## Smoothelin-like 1 (Smtnl1), Rattus norvegicus [A0A8I5ZP11]

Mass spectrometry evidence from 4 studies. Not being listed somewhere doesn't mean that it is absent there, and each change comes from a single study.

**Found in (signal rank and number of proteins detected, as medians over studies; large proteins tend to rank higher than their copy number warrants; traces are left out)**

- skeletal muscle [no. 690 of 3400 (1 study)]
- tibialis anterior muscle [no. 420 of 640 (1 study)]
- plantaris muscle [no. 570 of 1100 (1 study)]

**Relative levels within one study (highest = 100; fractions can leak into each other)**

- skeletal muscle 100

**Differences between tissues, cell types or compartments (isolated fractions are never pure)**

- defect callus with scaffold vs contralateral bone, diabetic rats, 21 days [femoral bone tissue of rats]: 1.8× higher (n=4)
- leg muscle vs kidney [Rattus norvegicus]: quantified only in leg muscle (n=4)